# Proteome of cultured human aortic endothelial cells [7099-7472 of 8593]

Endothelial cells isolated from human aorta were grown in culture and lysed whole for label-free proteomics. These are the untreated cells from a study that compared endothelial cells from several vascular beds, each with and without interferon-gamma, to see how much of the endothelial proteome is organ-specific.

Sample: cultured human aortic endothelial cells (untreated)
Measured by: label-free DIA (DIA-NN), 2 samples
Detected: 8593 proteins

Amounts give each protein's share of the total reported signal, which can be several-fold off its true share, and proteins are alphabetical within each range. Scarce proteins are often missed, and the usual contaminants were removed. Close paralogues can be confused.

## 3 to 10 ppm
ABCG1 (ATP-binding cassette sub-family G member 1); ABHD6 (Monoacylglycerol lipase ABHD6); ACAD11 (Acyl-CoA dehydrogenase family member 11); ACSL5 (Long-chain-fatty-acid--CoA ligase 5); ADAM23 (Disintegrin and metalloproteinase domain-containing protein 23); ADAT2 (tRNA-specific adenosine deaminase 2); AFG1L (AFG1-like ATPase); AKAP11 (A-kinase anchor protein 11); ALKBH7 (Alpha-ketoglutarate-dependent dioxygenase alkB homolog 7, mitochondrial); ANAPC10 (Anaphase-promoting complex subunit 10); ANKRD1 (Ankyrin repeat domain-containing protein 1); AP3S2 (AP-3 complex subunit sigma-2); APEX2 (DNA-(apurinic or apyrimidinic site) endonuclease 2); APOBEC3F (DNA dC->dU-editing enzyme APOBEC-3F); ARF1 (ADP-ribosylation factor 1); ARG2 (Arginase-2, mitochondrial).
ARHGAP26 (Rho GTPase-activating protein 26); ARL5A (ADP-ribosylation factor-like protein 5A); ARMC5 (Armadillo repeat-containing protein 5); ASPHD2 (Aspartate beta-hydroxylase domain-containing protein 2); ATP13A2 (Polyamine-transporting ATPase 13A2); ATP9B (Probable phospholipid-transporting ATPase IIB); BRD7 (Bromodomain-containing protein 7); BRD9 (Bromodomain-containing protein 9); CABIN1 (Calcineurin-binding protein cabin-1); CASC3 (Protein CASC3); CCDC117 (Coiled-coil domain-containing protein 117); CEP78 (Centrosomal protein of 78 kDa); CHML (Rab proteins geranylgeranyltransferase component A 2); CIB1 (Calcium and integrin-binding protein 1); CKAP2 (Cytoskeleton-associated protein 2); CLSTN1 (Calsyntenin-1).
COL11A1 (Collagen alpha-1(XI) chain); COQ5 (2-methoxy-6-polyprenyl-1,4-benzoquinol methylase, mitochondrial); CPXM2 (Inactive carboxypeptidase-like protein X2); CSGALNACT2 (Chondroitin sulfate N-acetylgalactosaminyltransferase 2); CUEDC1 (CUE domain-containing protein 1); CWF19L2 (CWF19-like protein 2); CXCR4 (C-X-C chemokine receptor type 4); CYBC1 (Cytochrome b-245 chaperone 1); CYP2S1 (Cytochrome P450 2S1); DBNDD1 (Dysbindin domain-containing protein 1); DHX34 (Probable ATP-dependent RNA helicase DHX34); DMD (Dystrophin); DMXL2 (DmX-like protein 2); DNM1 (Dynamin-1); DOP1B (Protein DOP1B); DSE (Dermatan-sulfate epimerase).
DSN1 (Kinetochore-associated protein DSN1 homolog); DUSP6 (Dual specificity protein phosphatase 6); DVL1 (Segment polarity protein dishevelled homolog DVL-1); DYNC2H1 (Cytoplasmic dynein 2 heavy chain 1); EEF1AKMT4 (EEF1A lysine methyltransferase 4); ENO3 (Beta-enolase); ERBB2 (Receptor tyrosine-protein kinase erbB-2); ETV3 (ETS translocation variant 3); FAM3A (Protein FAM3A); FANCI (Fanconi anemia group I protein); FASTKD1 (FAST kinase domain-containing protein 1, mitochondrial); FBXW8 (F-box/WD repeat-containing protein 8); FGD6 (FYVE, RhoGEF and PH domain-containing protein 6); FNIP1 (Folliculin-interacting protein 1); FOSL2 (Fos-related antigen 2); GGACT (Gamma-glutamylaminecyclotransferase).
GIPC3 (PDZ domain-containing protein GIPC3); GPR108 (Protein GPR108); GPR180 (Integral membrane protein GPR180); GSTM4 (Glutathione S-transferase Mu 4); GTF2A2 (Transcription initiation factor IIA subunit 2); GTPBP8 (GTP-binding protein 8); HDDC2 (5'-deoxynucleotidase HDDC2); HERPUD1 (Homocysteine-responsive endoplasmic reticulum-resident ubiquitin-like domain member 1 protein); HLCS (Biotin--protein ligase); HOXD8 (Homeobox protein Hox-D8); ICA1 (Islet cell autoantigen 1); IFIT3 (Interferon-induced protein with tetratricopeptide repeats 3); IGSF8 (Immunoglobulin superfamily member 8); IL13RA1 (Interleukin-13 receptor subunit alpha-1); INPP5A (Inositol polyphosphate-5-phosphatase A); IRF2 (Interferon regulatory factor 2).
IRF9 (Interferon regulatory factor 9); KANSL3 (KAT8 regulatory NSL complex subunit 3); KAT2A (Histone acetyltransferase KAT2A); KCT2 (Keratinocyte-associated transmembrane protein 2); KCTD1 (BTB/POZ domain-containing protein KCTD1); KDM3A (Lysine-specific demethylase 3A); KDM6A (Lysine-specific demethylase 6A); KIF15 (Kinesin-like protein KIF15); KIF16B (Kinesin-like protein KIF16B); KLF16 (Krueppel-like factor 16); KLF3 (Krueppel-like factor 3); KLHL26 (Kelch-like protein 26); L3MBTL2 (Lethal(3)malignant brain tumor-like protein 2); LAMA2 (Laminin subunit alpha-2); LHPP (Phospholysine phosphohistidine inorganic pyrophosphate phosphatase); LIN9 (Protein lin-9 homolog).
LRATD2 (Protein LRATD2); LRP8 (Low-density lipoprotein receptor-related protein 8); LY75 (Lymphocyte antigen 75); MAGED4 (Melanoma-associated antigen D4); MAN1C1 (Mannosyl-oligosaccharide 1,2-alpha-mannosidase IC); MARCHF3 (E3 ubiquitin-protein ligase MARCHF3); MARCHF7 (E3 ubiquitin-protein ligase MARCHF7); MEGF9 (Multiple epidermal growth factor-like domains protein 9); MERTK (Tyrosine-protein kinase Mer); METTL15 (12S rRNA N(4)-cytidine methyltransferase METTL15); METTL21A (Protein N-lysine methyltransferase METTL21A); MIB2 (E3 ubiquitin-protein ligase MIB2); MIER2 (Mesoderm induction early response protein 2); MRC1 (Macrophage mannose receptor 1); MTSS2 (Protein MTSS 2); NAA80 (N-alpha-acetyltransferase 80).
NDN (Necdin); NEURL4 (Neuralized-like protein 4); NFATC4 (Nuclear factor of activated T-cells, cytoplasmic 4); NIBAN1 (Protein Niban 1); NLRP2 (NACHT, LRR and PYD domains-containing protein 2); NPDC1 (Neural proliferation differentiation and control protein 1); NPR2 (Atrial natriuretic peptide receptor 2); NRDE2 (Nuclear exosome regulator NRDE2); NXT1 (NTF2-related export protein 1); ORC1 (Origin recognition complex subunit 1); PBLD (Phenazine biosynthesis-like domain-containing protein); PCDH7 (Protocadherin-7); PDCD7 (Programmed cell death protein 7); PHETA1 (Sesquipedalian-1); PHLDA3 (Pleckstrin homology-like domain family A member 3); PIGH (Phosphatidylinositol N-acetylglucosaminyltransferase subunit H).
PIGN (GPI ethanolamine phosphate transferase 1); PIK3IP1 (Phosphoinositide-3-kinase-interacting protein 1); PKNOX1 (Homeobox protein PKNOX1); PLA2R1 (Secretory phospholipase A2 receptor); PLCL1 (Inactive phospholipase C-like protein 1); PLEKHA2 (Pleckstrin homology domain-containing family A member 2); PLXNB1 (Plexin-B1); PMS1 (PMS1 protein homolog 1); POLI (DNA polymerase iota); POLR3G (DNA-directed RNA polymerase III subunit RPC7); POMT1 (Protein O-mannosyl-transferase 1); PPP2R3A (Serine/threonine-protein phosphatase 2A regulatory subunit B'' subunit alpha); PPP3R1 (Calcineurin subunit B type 1); PRKCE (Protein kinase C epsilon type); PRMT2 (Protein arginine N-methyltransferase 2); PRMT7 (Protein arginine N-methyltransferase 7).
PROSER1 (Proline and serine-rich protein 1); PRR11 (Proline-rich protein 11); PSEN2 (Presenilin-2); RAB38 (Ras-related protein Rab-38); RAB6B (Ras-related protein Rab-6B); RASSF3 (Ras association domain-containing protein 3); RAVER2 (Ribonucleoprotein PTB-binding 2); RBL2 (Retinoblastoma-like protein 2); RECQL5 (ATP-dependent DNA helicase Q5); REPIN1 (DNA-binding protein REPIN1); REXO1 (RNA exonuclease 1 homolog); RMDN2 (Regulator of microtubule dynamics protein 2); RNF146 (E3 ubiquitin-protein ligase RNF146); RP9 (Retinitis pigmentosa 9 protein); RPUSD4 (Pseudouridylate synthase RPUSD4, mitochondrial); RUSC1 (AP-4 complex accessory subunit RUSC1).
S1PR3 (Sphingosine 1-phosphate receptor 3); SAC3D1 (SAC3 domain-containing protein 1); SAMD9L (Sterile alpha motif domain-containing protein 9-like); SEPSECS (O-phosphoseryl-tRNA(Sec) selenium transferase); SERPINE2 (Glia-derived nexin); SERPING1 (Plasma protease C1 inhibitor); SGK3 (Serine/threonine-protein kinase Sgk3); SHCBP1 (SHC SH2 domain-binding protein 1); SIKE1 (Suppressor of IKBKE 1); SIMC1 (SUMO-interacting motif-containing protein 1); SLC12A6 (Solute carrier family 12 member 6); SLC2A8 (Solute carrier family 2, facilitated glucose transporter member 8); SLCO2A1 (Solute carrier organic anion transporter family member 2A1); SPOP (Speckle-type POZ protein); SPRY4 (Protein sprouty homolog 4); SRSF8 (Serine/arginine-rich splicing factor 8).
STK32C (Serine/threonine-protein kinase 32C); TAF1 (Transcription initiation factor TFIID subunit 1); TASOR2 (Protein TASOR 2); TASP1 (Threonine aspartase 1); TCP11L2 (T-complex protein 11-like protein 2); TEFM (Transcription elongation factor, mitochondrial); TENM2 (Teneurin-2); TENT2 (Poly(A) RNA polymerase GLD2); THSD1 (Thrombospondin type-1 domain-containing protein 1); TLN2 (Talin-2); TMEM127 (Transmembrane protein 127); TNFRSF6B (Tumor necrosis factor receptor superfamily member 6B); TOP3A (DNA topoisomerase 3-alpha); TRANK1 (TPR and ankyrin repeat-containing protein 1); TRAPPC6A (Trafficking protein particle complex subunit 6A); TRIM41 (E3 ubiquitin-protein ligase TRIM41).
TRMT11 (tRNA (guanine(10)-N(2))-methyltransferase TRMT11); TRNAU1AP (tRNA selenocysteine 1-associated protein 1); TTC33 (Tetratricopeptide repeat protein 33); TTF1 (Transcription termination factor 1); TTPAL (Alpha-tocopherol transfer protein-like); TUT1 (Speckle targeted PIP5K1A-regulated poly(A) polymerase); UBXN2A (UBX domain-containing protein 2A); UGCG (Ceramide glucosyltransferase); UPRT (Uracil phosphoribosyltransferase homolog); UQCC3 (Ubiquinol-cytochrome-c reductase complex assembly factor 3); VPS13B (Intermembrane lipid transfer protein VPS13B); WRN (Bifunctional 3'-5' exonuclease/ATP-dependent helicase WRN); ZDHHC12 (Palmitoyltransferase ZDHHC12); ZNF281 (Zinc finger protein 281); ZNF316 (Zinc finger protein 316); ZNF521 (Zinc finger protein 521).
ZNF627 (Zinc finger protein 627); ZNRF2 (E3 ubiquitin-protein ligase ZNRF2).

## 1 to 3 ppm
ABAT (4-aminobutyrate aminotransferase, mitochondrial); ABCC10 (ATP-binding cassette sub-family C member 10); ABI3BP (Target of Nesh-SH3); ACOX2 (Peroxisomal acyl-coenzyme A oxidase 2); ACTMAP (Actin maturation protease); ACTN2 (Alpha-actinin-2); ACYP2 (Acylphosphatase-2); ADGRE5 (Adhesion G protein-coupled receptor E5); ADGRF5 (Adhesion G protein-coupled receptor F5); ADPRH (ADP-ribosylhydrolase ARH1); AKIRIN2 (Akirin-2); ANKRD12 (Ankyrin repeat domain-containing protein 12).
ARHGAP4 (Rho GTPase-activating protein 4); ARHGEF40 (Rho guanine nucleotide exchange factor 40); BANP (Protein BANP); BBS9 (Protein PTHB1); BNIP3 (BCL2/adenovirus E1B 19 kDa protein-interacting protein 3); BRPF3 (Bromodomain and PHD finger-containing protein 3); C1orf21 (Uncharacterized protein C1orf21); C2CD2L (Phospholipid transfer protein C2CD2L); CAMK4 (Calcium/calmodulin-dependent protein kinase type IV); CBFA2T2 (Protein CBFA2T2); CBX8 (Chromobox protein homolog 8); CDCA8 (Borealin).
CENATAC (Centrosomal AT-AC splicing factor); CFLAR (CASP8 and FADD-like apoptosis regulator); CHFR (E3 ubiquitin-protein ligase CHFR); CINP (Cyclin-dependent kinase 2-interacting protein); CLCN6 (H(+)/Cl(-) exchange transporter 6); CLK2 (Dual specificity protein kinase CLK2); CMTR2 (Cap-specific mRNA (nucleoside-2'-O-)-methyltransferase 2); COP1 (E3 ubiquitin-protein ligase COP1); COQ3 (Ubiquinone biosynthesis O-methyltransferase, mitochondrial); CPS1 (Carbamoyl-phosphate synthase [ammonia], mitochondrial); CRYBG1 (Beta/gamma crystallin domain-containing protein 1); DEPDC5 (GATOR1 complex protein DEPDC5).
DGKH (Diacylglycerol kinase eta); DMTN (Dematin); DOLPP1 (Dolichyldiphosphatase 1); DROSHA (Ribonuclease 3); DSCC1 (Sister chromatid cohesion protein DCC1); DUSP4 (Dual specificity protein phosphatase 4); EDEM1 (ER degradation-enhancing alpha-mannosidase-like protein 1); ENTPD6 (Ectonucleoside triphosphate diphosphohydrolase 6); EPHB1 (Ephrin type-B receptor 1); ERO1B (ERO1-like protein beta); EVI5L (EVI5-like protein); FAM151B (Protein FAM151B).
FAM222B (Protein FAM222B); FBXW2 (F-box/WD repeat-containing protein 2); FEM1B (Protein fem-1 homolog B); FOXP4 (Forkhead box protein P4); FUT1 (Galactoside alpha-(1,2)-fucosyltransferase 1); GABARAP/GABARAPL2/GABARAPL1 (Gamma-aminobutyric acid receptor-associated protein); GATA3 (Trans-acting T-cell-specific transcription factor GATA-3); GDF3 (Growth/differentiation factor 3); GINM1 (Glycoprotein integral membrane protein 1); GLRX2 (Glutaredoxin-2, mitochondrial); GNA14 (Guanine nucleotide-binding protein subunit alpha-14); GPAT3 (Glycerol-3-phosphate acyltransferase 3).
GPR176 (G-protein coupled receptor 176); GTSE1 (G2 and S phase-expressed protein 1); HHEX (Hematopoietically-expressed homeobox protein HHEX); HMGXB4 (HMG domain-containing protein 4); HOPX (Homeodomain-only protein); HOXA5 (Homeobox protein Hox-A5); HOXB4 (Homeobox protein Hox-B4); IBTK (Inhibitor of Bruton tyrosine kinase); ICE2 (Little elongation complex subunit 2); IFT57 (Intraflagellar transport protein 57 homolog); IL17RA (Interleukin-17 receptor A); IRAK2 (Interleukin-1 receptor-associated kinase-like 2).
JMJD1C (Probable JmjC domain-containing histone demethylation protein 2C); JMJD4 (2-oxoglutarate and iron-dependent oxygenase JMJD4); JMY (Junction-mediating and -regulatory protein); JOSD2 (Josephin-2); KAT6A (Histone acetyltransferase KAT6A); KBTBD11 (Kelch repeat and BTB domain-containing protein 11); KIF21A (Kinesin-like protein KIF21A); KIT (Mast/stem cell growth factor receptor Kit); KLHL12 (Kelch-like protein 12); KLHL36 (Kelch-like protein 36); LIAS (Lipoyl synthase, mitochondrial); LPIN2 (Phosphatidate phosphatase LPIN2).
LZTS2 (Leucine zipper putative tumor suppressor 2); MAP2K5 (Dual specificity mitogen-activated protein kinase kinase 5); MAP4K3 (Mitogen-activated protein kinase kinase kinase kinase 3); MCRS1 (Microspherule protein 1); MEX3C (RNA-binding E3 ubiquitin-protein ligase MEX3C); MIGA2 (Mitoguardin 2); MNT (Max-binding protein MNT); MPLKIP (M-phase-specific PLK1-interacting protein); NAV3 (Neuron navigator 3); NEIL2 (Endonuclease 8-like 2); NEK1 (Serine/threonine-protein kinase Nek1); NFE2L1 (Endoplasmic reticulum membrane sensor NFE2L1).
NOL12 (Nucleolar protein 12); NPR1 (Atrial natriuretic peptide receptor 1); OSBP2 (Oxysterol-binding protein 2); OXNAD1 (Oxidoreductase NAD-binding domain-containing protein 1); PCDHB15 (Protocadherin beta-15); PCGF5 (Polycomb group RING finger protein 5); PDCD1LG2 (Programmed cell death 1 ligand 2); PDSS1 (All trans-polyprenyl-diphosphate synthase PDSS1); PECR (Peroxisomal trans-2-enoyl-CoA reductase); PEG10 (Retrotransposon-derived protein PEG10); PHF21A (PHD finger protein 21A); PIAS2 (E3 SUMO-protein ligase PIAS2).
PIBF1 (Progesterone-induced-blocking factor 1); PIK3CD (Phosphatidylinositol 4,5-bisphosphate 3-kinase catalytic subunit delta isoform); PIK3CG (Phosphatidylinositol 4,5-bisphosphate 3-kinase catalytic subunit gamma isoform); PLAAT3 (Phospholipase A and acyltransferase 3); PLPP1 (Phospholipid phosphatase 1); PLXNA1 (Plexin-A1); PNPLA4 (Patatin-like phospholipase domain-containing protein 4); PRMT6 (Protein arginine N-methyltransferase 6); PTGS2 (Prostaglandin G/H synthase 2); RAD9A (Cell cycle checkpoint control protein RAD9A); RBM23 (Probable RNA-binding protein 23); RDH10 (Retinol dehydrogenase 10).
RGPD1/RGPD2 (RANBP2-like and GRIP domain-containing protein 1); RILPL2 (RILP-like protein 2); RINL (Ras and Rab interactor-like protein); RNF187 (E3 ubiquitin-protein ligase RNF187); RNF34 (E3 ubiquitin-protein ligase RNF34); RNF5 (E3 ubiquitin-protein ligase RNF5); ROGDI (Protein rogdi homolog); RUNDC1 (RUN domain-containing protein 1); SAP30L (Histone deacetylase complex subunit SAP30L); SENP2 (Sentrin-specific protease 2); SKA1 (SKA complex subunit 1); SLC18B1 (MFS-type transporter SLC18B1).
SLC25A28 (Mitoferrin-2); SLC41A3 (Solute carrier family 41 member 3); SMCR8 (Guanine nucleotide exchange protein SMCR8); SORT1 (Sortilin); SP110 (Sp110 nuclear body protein); SPECC1 (Cytospin-B); STEAP1 (STEAP1 protein); STYX (Serine/threonine/tyrosine-interacting protein); SYNC (Syncoilin); TADA2B (Transcriptional adapter 2-beta); TANC2 (Protein TANC2); TBC1D16 (TBC1 domain family member 16).
TLE4 (Transducin-like enhancer protein 4); TLR3 (Toll-like receptor 3); TLR4 (Toll-like receptor 4); TMEM94 (Transmembrane protein 94); TSTD2 (Thiosulfate sulfurtransferase/rhodanese-like domain-containing protein 2); TTC39B (Tetratricopeptide repeat protein 39B); TTF2 (Transcription termination factor 2); TULP3 (Tubby-related protein 3); TYW1 (S-adenosyl-L-methionine-dependent tRNA 4-demethylwyosine synthase TYW1); USHBP1 (Harmonin-binding protein USHBP1); USP20 (Ubiquitin carboxyl-terminal hydrolase 20); USP38 (Ubiquitin carboxyl-terminal hydrolase 38).
VAMP4 (Vesicle-associated membrane protein 4); VPS72 (Vacuolar protein sorting-associated protein 72 homolog); WDCP (WD repeat and coiled-coil-containing protein); WDR35 (WD repeat-containing protein 35); WDR41 (WD repeat-containing protein 41); YJU2B (Probable splicing factor YJU2B); ZNF701 (Zinc finger protein 701); ZNF768 (Zinc finger protein 768).